# si:dkey-90m5.4 leucine-rich alpha-2-glycoprotein 1 in Danio rerio

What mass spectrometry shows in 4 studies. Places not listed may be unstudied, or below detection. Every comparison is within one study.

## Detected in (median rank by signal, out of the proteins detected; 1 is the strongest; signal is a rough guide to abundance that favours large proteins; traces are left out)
- atrium  no. 760 of 5300 (1 study)
- sperm  no. 910 of 4700 (1 study)
- ventricle  no. 1100 of 5000 (1 study)
- liver  no. 1600 of 5200 (1 study)
- eye  no. 1400 of 2700 (1 study)